CHLRE_13g573351v5 – Small ribosomal subunit protein uS9c, Chlamydomonas reinhardtii

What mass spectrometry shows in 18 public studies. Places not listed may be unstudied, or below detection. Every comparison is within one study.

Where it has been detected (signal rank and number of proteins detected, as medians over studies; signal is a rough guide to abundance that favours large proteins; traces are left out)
cultured cells: rank 160 of 2700 (16 studies, middle half 100 to 200)

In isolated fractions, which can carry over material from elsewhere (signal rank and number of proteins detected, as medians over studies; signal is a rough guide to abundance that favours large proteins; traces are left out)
cultured cells, membranes: rank 99 of 1800 (1 study)
cultured cells, thylakoids: rank 250 of 2200 (1 study)

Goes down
very low CO2 (24 h) vs high CO2, in wild type — Chlamydomonas reinhardtii CC-4349 cells grown photoautotrophically — 1.7× (n=6)